**Mus musculus Kcnt1 (Potassium channel subfamily T member 1)**

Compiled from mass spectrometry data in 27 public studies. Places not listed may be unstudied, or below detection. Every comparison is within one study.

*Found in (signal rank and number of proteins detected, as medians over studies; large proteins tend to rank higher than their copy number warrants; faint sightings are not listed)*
* cortical GFP-negative cells [no. 350 of 4700 (1 study)]
* cerebellum [no. 3000 of 6000 (4 studies, 1800 to 4100)]
* striatum [no. 3500 of 7700 (2 studies, 3400 to 3600)]
* thalamus [no. 3800 of 8800 (1 study)]
* cerebral cortex [no. 3600 of 6900 (4 studies, 3200 to 4100)]
* brain [no. 3800 of 7500 (9 studies, middle half 3700 to 4400)]
* hippocampus [no. 4400 of 7300 (4 studies, 4200 to 4400)]
* hypothalamus [no. 4800 of 7100 (2 studies, 4700 to 4900)]
* liver [no. 5400 of 8700 (2 studies, 4100 to 6800)]
* kidney [no. 5900 of 9400 (2 studies, 5000 to 6800)]

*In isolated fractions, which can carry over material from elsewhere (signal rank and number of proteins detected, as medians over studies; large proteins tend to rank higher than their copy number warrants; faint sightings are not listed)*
* brain, membranes [no. 1000 of 4300 (2 studies, 860 to 1100)]

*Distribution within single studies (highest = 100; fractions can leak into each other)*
* brain 100, liver 50, kidney 49

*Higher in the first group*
* 4 weeks vs 1 week of age, in brain of C57BL/6J mice: 1.7-fold (n=9)
* 4 weeks vs 1 week of age, in kidney of C57BL/6J mice: 2.9-fold (n=10)

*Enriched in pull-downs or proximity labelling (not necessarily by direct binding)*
* poly-dG pull-down vs poly-dA pull-down, in biotin-poly-dG (15-mer) pull-downs from brain lysate of 16-week-old C57BL/6J mice vs biotin-poly-dA (15-mer) pull-downs from brain lysate of 16-week-old C57BL/6J mice: 12-fold (n=2)

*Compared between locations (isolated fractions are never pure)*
* kidney vs brain, in Mus musculus: 2.1-fold lower (n=2)
* liver vs brain, in Mus musculus: 2-fold lower (n=2)